Title: Chlamydomonas reinhardtii Magnesium chelatase subunit I, isoform 2___(1 of 2) PTHR32039//PTHR32039:SF9 - FAMILY NOT NAMED // MAGNESIUM-CHELATASE SUBUNIT CHLI-2, CHLOROPLASTIC (CHLI2) [CHLRE_12g510800v5]

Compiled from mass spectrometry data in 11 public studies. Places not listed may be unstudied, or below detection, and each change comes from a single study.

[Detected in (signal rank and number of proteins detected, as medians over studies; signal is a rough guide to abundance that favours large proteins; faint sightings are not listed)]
  cultured cells | #650 of 1900 (10 studies, middle half 410 to 790)

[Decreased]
  high light for 24 h vs normal light [Chlamydomonas reinhardtii cells grown photoautotrophically in TP medium (strains CC-124, CC-125 and CC-4375 IFT46::YFP)]: 1.7x (n=12)

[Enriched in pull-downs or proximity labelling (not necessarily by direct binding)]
  HA-tagged uL5 pull-down (chloramphenicol) vs untagged control pull-down [anti-HA pull-downs from Chlamydomonas reinhardtii cells]: 7.7x (n=3)
  HA-tagged uS3 pull-down (chloramphenicol) vs wild-type untagged control pull-down [anti-HA pull-downs from Chlamydomonas reinhardtii cells]: 22x (n=3)